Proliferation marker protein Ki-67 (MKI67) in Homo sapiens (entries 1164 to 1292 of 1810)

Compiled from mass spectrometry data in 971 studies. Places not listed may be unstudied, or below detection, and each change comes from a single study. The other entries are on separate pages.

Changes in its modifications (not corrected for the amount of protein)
S235 phosphorylation (P46013): human SW-480 colorectal adenocarcinoma cells; LB-100 (4 µM, 12 h) vs untreated: 3.2-fold higher (n=4)
S2355 phosphorylation (P46013): human pancreatic ductal adenocarcinoma cells; copanlisib plus subasumstat (24 h) vs vehicle control (24 h): 1.6-fold lower (n=3)
S2355 phosphorylation (P46013): human SW-480 colorectal adenocarcinoma cells; LB-100 (4 µM, 12 h) vs untreated: 2-fold higher (n=4)
S2355 phosphorylation (P46013): human U251 glioblastoma cells; 10 µM ALGERNON (72 h) vs untreated: 2.4-fold higher (n=4)
S2420 phosphorylation (P46013): human cardiac myocytes (HCM) in culture; 10% serum (10 min) vs untreated: 2.3-fold lower (n=4)
S2466 phosphorylation (P46013): human 5637 bladder cancer cells; hypoxia and glucose deprivation vs normoxia and glucose-replete: 3.2-fold lower (n=3)
S2466 phosphorylation (P46013): human A549 cells; HBSS starvation (1 h) vs fed DMEM: 1.6-fold lower (n=6)
S2466 phosphorylation (P46013): human BL-2 Burkitt lymphoma cells; 30 min anti-IgM stimulation vs unstimulated, both with DMSO solvent: 1.6-fold lower (n=2)
S2466 phosphorylation (P46013): human HCT116 cells; Salmonella infection (30 min) vs uninfected: 1.9-fold higher (n=3)
S2466 phosphorylation (P46013): human HCT116 cells; Salmonella infection for 2 h vs 30 min: 1.9-fold lower (n=3)
S2466 phosphorylation (P46013): human MIA PaCa-2 pancreatic cancer cells; MRTX1257 (24 h) vs DMSO: 1.7-fold lower (n=4)
S2466 phosphorylation (P46013): human PANC-1 pancreatic carcinoma cells; vvDD-IL2 vaccinia virus infection vs mock: 1.6-fold lower (n=4)
S2466 phosphorylation (P46013): human pancreatic ductal adenocarcinoma cells; copanlisib plus subasumstat (24 h) vs vehicle control (24 h): 1.8-fold lower (n=3)
S2466 phosphorylation (P46013): human RPE1 epithelial cells; DYRK1B-SFB overexpression (doxycycline, 36 h) vs DYRK1B control line: 3.1-fold higher (n=2)
S2466 phosphorylation (P46013): human pluripotent stem cells differentiating into cerebral organoids; 4 days vs 0 min of differentiation: 1.3-fold lower (n=4)
S2466 phosphorylation (P46013): human SW837 colorectal cancer cells; MRTX1257 (72 h) vs DMSO: 2.2-fold lower (n=4)
S2466 phosphorylation (P46013): human U251 glioblastoma cells; 10 µM ALGERNON (72 h) vs untreated: 1.8-fold higher (n=4)
S2505 phosphorylation (P46013): human MM.1S multiple myeloma cells; 18 nM carfilzomib (24 h) vs DMSO: 8.8-fold lower (n=3)
S2505 phosphorylation (P46013): human pancreatic ductal adenocarcinoma cells; copanlisib (24 h) vs vehicle control (24 h): 2.2-fold lower (n=3)
S2505 phosphorylation (P46013): human pancreatic ductal adenocarcinoma cells; copanlisib plus subasumstat (24 h) vs vehicle control (24 h): 2.4-fold lower (n=3)
S2505 phosphorylation (P46013): human SW-480 colorectal adenocarcinoma cells; LB-100 (4 µM, 12 h) vs untreated: 2.5-fold higher (n=4)
S2505 phosphorylation (P46013): human U251 glioblastoma cells; 10 µM ALGERNON (72 h) vs untreated: 2.1-fold higher (n=4)
S2528 phosphorylation (P46013): human MIA PaCa-2 pancreatic cancer cells; MRTX1257 (24 h) vs DMSO: 2.1-fold lower (n=4)
S2528 phosphorylation (P46013): human MM.1S multiple myeloma cells; 18 nM carfilzomib (24 h) vs DMSO: 5.9-fold lower (n=3)
S2528 phosphorylation (P46013): human OVCAR5 ovarian cancer cells; cisplatin for 24 h vs untreated, V5 control cells: 8.7-fold lower (n=4)
S2528 phosphorylation (P46013): human retinal pigment epithelial cells; USP7 inhibitor (2 h) vs untreated: 1.8-fold lower (n=3)
S2528 phosphorylation (P46013): human retinal pigment epithelial cells; USP7 inhibitor (4 h) vs untreated: 2.1-fold lower (n=2)
S2528 phosphorylation (P46013): human retinal pigment epithelial cells; okadaic acid vs untreated: 1.9-fold lower (n=3)
S2528 phosphorylation (P46013): human SW-480 colorectal adenocarcinoma cells; LB-100 (4 µM, 12 h) vs untreated: 2.8-fold lower (n=4)
S2528 phosphorylation (P46013): human U251 glioblastoma cells; 10 µM ALGERNON (72 h) vs untreated: 2.4-fold higher (n=4)
S2538 phosphorylation (P46013): human BT-474 cells; 10% serum (10 min) vs untreated: 29-fold lower (n=4)
S2542 phosphorylation (P46013): human BL-2 Burkitt lymphoma cells; 30 min anti-IgM stimulation vs unstimulated, both with DMSO solvent: 1.6-fold lower (n=2)
S2588 phosphorylation (P46013): human BT-474 cells; 10% serum (10 min) vs untreated: 1.7-fold higher (n=4)
S2588 phosphorylation (P46013): human DLD-1 cells; 10% serum (10 min) vs untreated: 1.7-fold higher (n=4)
S2588 phosphorylation (P46013): human HCT116 cells; Salmonella infection (2 h) vs uninfected: 1.8-fold lower (n=3)
S2588 phosphorylation (P46013): human MIA PaCa-2 pancreatic cancer cells; MRTX1257 (24 h) vs DMSO: 1.3-fold lower (n=4)
S2588 phosphorylation (P46013): human pancreatic ductal adenocarcinoma cells; copanlisib plus subasumstat (24 h) vs vehicle control (24 h): 1.5-fold lower (n=3)
S2588 phosphorylation (P46013): human SW-480 colorectal adenocarcinoma cells; LB-100 (4 µM, 12 h) vs untreated: 1.5-fold higher (n=4)
S2638 phosphorylation (P46013): human RPE-1 retinal pigment epithelial cells; DYRK1A(WT)-SFB overexpression vs parental: 2.5-fold lower (n=4)
S2638 phosphorylation (P46013): human RPE-1 retinal pigment epithelial cells; kinase-dead DYRK1A(K188R)-SFB vs wild-type DYRK1A-SFB overexpression: 4.2-fold higher (n=4)
S2638 phosphorylation (P46013): human pluripotent stem cells differentiating into cerebral organoids; 4 days vs 0 min of differentiation: 1.3-fold lower (n=4)
S2638 phosphorylation (P46013): human pluripotent stem cells differentiating into cerebral organoids; 8 days vs 0 min of differentiation: 1.6-fold lower (n=4)
S264 phosphorylation (P46013): human A549 cells; HBSS starvation (1 h) vs fed DMEM: 2.7-fold lower (n=6)
S264 phosphorylation (P46013): human U251 glioblastoma cells; 10 µM ALGERNON (72 h) vs untreated: 2.1-fold higher (n=4)
S2708 phosphorylation (P46013): human 5637 bladder cancer cells; hypoxia and glucose deprivation vs normoxia and glucose-replete: 2.6-fold lower (n=3)
S2708 phosphorylation (P46013): human OVCAR5 ovarian cancer cells; cisplatin for 24 h vs untreated, V5 control cells: 1.9-fold lower (n=4)
S2708 phosphorylation (P46013): human OVCAR5 ovarian cancer cells; cisplatin for 24 h vs untreated, V5-CT45 cells: 2.4-fold lower (n=4)
S2708 phosphorylation (P46013): human retinal pigment epithelial cells; USP7 inhibitor (2 h) vs untreated: 1.4-fold lower (n=3)
S2708 phosphorylation (P46013): human RPE1 epithelial cells; DYRK1B-SFB overexpression (doxycycline, 36 h) vs DYRK1B control line: 3.1-fold lower (n=2)
S2708 phosphorylation (P46013): human RPE-1 retinal pigment epithelial cells; DYRK1A(WT)-SFB overexpression vs parental: 2.4-fold lower (n=4)
S2708 phosphorylation (P46013): human RPE-1 retinal pigment epithelial cells; kinase-dead DYRK1A(K188R)-SFB vs wild-type DYRK1A-SFB overexpression: 1.9-fold higher (n=4)
S2708 phosphorylation (P46013): human pluripotent stem cells differentiating into cerebral organoids; 4 days vs 0 min of differentiation: 2-fold lower (n=4)
S2708 phosphorylation (P46013): human pluripotent stem cells differentiating into cerebral organoids; 8 days vs 0 min of differentiation: 2-fold lower (n=4)
S2708 phosphorylation (P46013): human SW837 colorectal cancer cells; MRTX1257 (72 h) vs DMSO: 1.8-fold lower (n=4)
S2708 phosphorylation (P46013): human U251 glioblastoma cells; 10 µM ALGERNON (72 h) vs untreated: 1.5-fold higher (n=4)
S2793 phosphorylation (P46013): human A549 cells; HBSS starvation (1 h) vs fed DMEM: 2.2-fold lower (n=6)
S2793 phosphorylation (P46013): human BL-2 Burkitt lymphoma cells; 30 min anti-IgM stimulation vs unstimulated, both with DMSO solvent: 1.8-fold lower (n=2)
S2793 phosphorylation (P46013): human DLD-1 cells; 10% serum (10 min) vs untreated: 1.8-fold higher (n=4)
S2793 phosphorylation (P46013): human PANC-1 pancreatic carcinoma cells; vvDD-IL2 vaccinia virus infection vs mock: 1.5-fold lower (n=4)
S2793 phosphorylation (P46013): human SW-480 colorectal adenocarcinoma cells; LB-100 (4 µM, 12 h) vs untreated: 3.6-fold higher (n=4)
S2793 phosphorylation (P46013): human U251 glioblastoma cells; 10 µM ALGERNON (72 h) vs untreated: 2.4-fold higher (n=4)
S2814 phosphorylation (P46013): human PANC-1 pancreatic carcinoma cells; vvDD-IL2 vaccinia virus infection vs mock: 1.4-fold lower (n=4)
S2814 phosphorylation (P46013): human pluripotent stem cells differentiating into cerebral organoids; 8 days vs 0 min of differentiation: 1.6-fold lower (n=4)
S2827 phosphorylation (P46013): human retinal pigment epithelial cells; USP7 inhibitor (2 h) vs untreated: 1.7-fold lower (n=3)
S2827 phosphorylation (P46013): human retinal pigment epithelial cells; USP7 inhibitor (4 h) vs untreated: 1.8-fold lower (n=2)
S2827 phosphorylation (P46013): human retinal pigment epithelial cells; okadaic acid vs untreated: 1.3-fold lower (n=3)
S2827 phosphorylation (P46013): human pluripotent stem cells differentiating into cerebral organoids; 4 days vs 0 min of differentiation: 1.8-fold lower (n=4)
S2827 phosphorylation (P46013): human pluripotent stem cells differentiating into cerebral organoids; 8 days vs 0 min of differentiation: 2.3-fold lower (n=4)
S2827 phosphorylation (P46013): human SW837 colorectal cancer cells; MRTX1257 (72 h) vs DMSO: 2.4-fold lower (n=4)
S2828 phosphorylation (P46013): human HMEC-1 microvascular endothelial cells; calcium ionophore-derived EVs (30 min) vs PBS: 1.7-fold higher (n=3)
S2828 phosphorylation (P46013): human retinal pigment epithelial cells; USP7 inhibitor (2 h) vs untreated: 2-fold lower (n=3)
S2828 phosphorylation (P46013): human retinal pigment epithelial cells; USP7 inhibitor (4 h) vs untreated: 2.3-fold lower (n=2)
S2828 phosphorylation (P46013): human retinal pigment epithelial cells; okadaic acid vs untreated: 1.4-fold lower (n=3)
S2828 phosphorylation (P46013): human pluripotent stem cells differentiating into cerebral organoids; 4 days vs 0 min of differentiation: 1.4-fold lower (n=4)
S2828 phosphorylation (P46013): human pluripotent stem cells differentiating into cerebral organoids; 8 days vs 0 min of differentiation: 1.6-fold lower (n=4)
S2828 phosphorylation (P46013): human SW837 colorectal cancer cells; MRTX1257 (72 h) vs DMSO: 2.6-fold lower (n=4)
S2828 phosphorylation (P46013): human U251 glioblastoma cells; 10 µM ALGERNON (72 h) vs untreated: 1.7-fold higher (n=4)
S2828 phosphorylation (P46013): orthotopic xenograft tumours of human HPAF-II pancreatic cancer cells in NSG mice; ETC-159 (56 h) vs vehicle: 3.3-fold lower (n=5)
S2837 phosphorylation (P46013): human BL-2 Burkitt lymphoma cells; 30 min anti-IgM stimulation vs unstimulated, both with DMSO solvent: 1.9-fold lower (n=2)
S2925 phosphorylation (P46013): human pancreatic ductal adenocarcinoma cells; copanlisib (24 h) vs vehicle control (24 h): 2.4-fold lower (n=3)
S2925 phosphorylation (P46013): human pancreatic ductal adenocarcinoma cells; copanlisib plus subasumstat (24 h) vs vehicle control (24 h): 2.2-fold lower (n=3)
S2941 phosphorylation (P46013): human pancreatic ductal adenocarcinoma cells; copanlisib plus subasumstat (24 h) vs vehicle control (24 h): 1.8-fold lower (n=3)
S2952 phosphorylation (P46013): human pancreatic ductal adenocarcinoma cells; copanlisib (24 h) vs vehicle control (24 h): 2.9-fold lower (n=3)
S2952 phosphorylation (P46013): human pancreatic ductal adenocarcinoma cells; copanlisib plus subasumstat (24 h) vs vehicle control (24 h): 2.8-fold lower (n=3)
S296 phosphorylation (P46013): human SW-480 colorectal adenocarcinoma cells; LB-100 (4 µM, 12 h) vs untreated: 2.8-fold higher (n=4)
S299 phosphorylation (P46013): human A549 cells; HBSS starvation (1 h) vs fed DMEM: 2.1-fold lower (n=6)
S299 phosphorylation (P46013): human U251 glioblastoma cells; 10 µM ALGERNON (72 h) vs untreated: 2.5-fold higher (n=4)
S3041 phosphorylation (P46013): human BL-2 Burkitt lymphoma cells; 30 min anti-IgM stimulation vs unstimulated, both with DMSO solvent: 1.3-fold higher (n=2)
S3041 phosphorylation (P46013): human BT-474 cells; 10% serum (10 min) vs untreated: 5.3-fold higher (n=4)
S3041 phosphorylation (P46013): human cardiac myocytes (HCM) in culture; 10% serum (10 min) vs untreated: 41-fold higher (n=4)
S3041 phosphorylation (P46013): human DLD-1 cells; 10% serum (10 min) vs untreated: 2.7-fold higher (n=4)
S3041 phosphorylation (P46013): human HaCaT cells; 10% serum (10 min) vs untreated: 3-fold higher (n=4)
S3041 phosphorylation (P46013): human HCT116 cells; Salmonella infection (30 min) vs uninfected: 4.9-fold higher (n=3)
S3041 phosphorylation (P46013): human HCT116 cells; Salmonella infection (2 h) vs uninfected: 1.8-fold higher (n=3)
S3041 phosphorylation (P46013): human HCT116 cells; Salmonella infection for 2 h vs 30 min: 2.5-fold lower (n=3)
S3041 phosphorylation (P46013): human PANC-1 pancreatic carcinoma cells; vvDD-IL2 vaccinia virus infection vs mock: 1.4-fold higher (n=4)
S3041 phosphorylation (P46013): human RPE1 epithelial cells; DYRK1B-SFB overexpression (doxycycline, 36 h) vs DYRK1B control line: 1.4-fold lower (n=2)
S3041 phosphorylation (P46013): human skin-derived mast cells cultured from skin; SCF (8 min) vs untreated: quantified only in SCF 8 min (n=3)
S3041 phosphorylation (P46013): human SU-DHL-4 cells; additional 10% serum (10 min) vs untreated: 3-fold higher (n=4)
S3041 phosphorylation (P46013): human SW-480 colorectal adenocarcinoma cells; LB-100 (4 µM, 12 h) vs untreated: 3.7-fold higher (n=4)
S3042 phosphorylation (P46013): human BT-474 cells; 10% serum (10 min) vs untreated: 5.9-fold lower (n=4)
S3042 phosphorylation (P46013): human PANC-1 pancreatic carcinoma cells; vvDD-IL2 vaccinia virus infection vs mock: 1.4-fold higher (n=4)
S3042 phosphorylation (P46013): human SW-480 colorectal adenocarcinoma cells; LB-100 (4 µM, 12 h) vs untreated: 3.5-fold higher (n=4)
S308 phosphorylation (P46013): human foreskin fibroblast HFF-1 cells; monkeypox virus infection (24 h) vs mock: 1.7-fold higher (n=5)
S308 phosphorylation (P46013): human Jurkat T cells; activation for 18 h vs unstimulated: 1.6-fold higher (n=3)
S308 phosphorylation (P46013): mononuclear cells from acute myeloid leukemia patient blood, snap-frozen; overnight delay vs direct processing, both snap-frozen: 2.9-fold lower (n=2)
S308 phosphorylation (P46013): human OE19 oesophageal adenocarcinoma cells; lapatinib (24 h) vs DMSO: 1.8-fold higher (n=3)
S308 phosphorylation (P46013): human OVCAR5 ovarian cancer cells; cisplatin for 24 h vs untreated, V5-CT45 cells: 1.8-fold higher (n=4)
S308 phosphorylation (P46013): human RPE1 epithelial cells; DYRK1B-SFB overexpression (doxycycline, 36 h) vs DYRK1B control line: 1.3-fold lower (n=2)
S308 phosphorylation (P46013): human RPE-1 retinal pigment epithelial cells; DYRK1A(WT)-SFB overexpression vs parental: 2.4-fold lower (n=4)
S308 phosphorylation (P46013): human RPE-1 retinal pigment epithelial cells; kinase-dead DYRK1A(K188R)-SFB vs wild-type DYRK1A-SFB overexpression: 2.2-fold higher (n=4)
S308 phosphorylation (P46013): human pluripotent stem cells differentiating into cerebral organoids; 8 days vs 0 min of differentiation: 1.6-fold lower (n=4)
S308 phosphorylation (P46013): human SW-480 colorectal adenocarcinoma cells; LB-100 (4 µM, 12 h) vs untreated: 1.6-fold lower (n=4)
S308 phosphorylation (P46013): human SW837 colorectal cancer cells; MRTX1257 (72 h) vs DMSO: 1.7-fold lower (n=4)
S308 phosphorylation (P46013): orthotopic xenograft tumours of human HPAF-II pancreatic cancer cells in NSG mice; ETC-159 (56 h) vs vehicle: 4.8-fold lower (n=5)
S3082 phosphorylation (P46013): human pancreatic ductal adenocarcinoma cells; copanlisib (24 h) vs vehicle control (24 h): 1.8-fold lower (n=3)
S3082 phosphorylation (P46013): human pancreatic ductal adenocarcinoma cells; copanlisib plus subasumstat (24 h) vs vehicle control (24 h): 1.8-fold lower (n=3)
S3128 phosphorylation (P46013): human ML-1 cells; 10% serum (10 min) vs untreated: 32-fold higher (n=4)
S3128 phosphorylation (P46013): human U251 glioblastoma cells; 10 µM ALGERNON (72 h) vs untreated: 1.7-fold higher (n=4)
S3249 phosphorylation (P46013): human BL-2 Burkitt lymphoma cells; 30 min anti-IgM stimulation vs unstimulated, both with DMSO solvent: 4.6-fold higher (n=2)
S3249 phosphorylation (P46013): human RPE1 epithelial cells; DYRK1B-SFB overexpression (doxycycline, 36 h) vs DYRK1B control line: 2.2-fold lower (n=2)
S3253 phosphorylation (P46013): human BL-2 Burkitt lymphoma cells; 30 min anti-IgM stimulation vs unstimulated, both with DMSO solvent: 2.1-fold higher (n=2)
S3253 phosphorylation (P46013): human HCT116 cells; Salmonella infection (2 h) vs uninfected: 1.8-fold higher (n=3)
S3253 phosphorylation (P46013): human SW-480 colorectal adenocarcinoma cells; LB-100 (4 µM, 12 h) vs untreated: 3.2-fold higher (n=4)
S352 phosphorylation (P46013): human pancreatic ductal adenocarcinoma cells; copanlisib (24 h) vs vehicle control (24 h): 3-fold lower (n=3)
S352 phosphorylation (P46013): human pancreatic ductal adenocarcinoma cells; copanlisib plus subasumstat (24 h) vs vehicle control (24 h): 3-fold lower (n=3)
S352 phosphorylation (P46013): human U251 glioblastoma cells; 10 µM ALGERNON (72 h) vs untreated: 2.6-fold higher (n=4)
S357 phosphorylation (P46013): human BL-2 Burkitt lymphoma cells; 30 min anti-IgM stimulation vs unstimulated, both with DMSO solvent: 1.9-fold lower (n=2)
S357 phosphorylation (P46013): FACS-sorted erythroid cells from in vitro differentiation of human CD34+ hematopoietic stem and progenitor cells; orthochromatic stage vs polychromatophilic stage: 4-fold lower (n=4)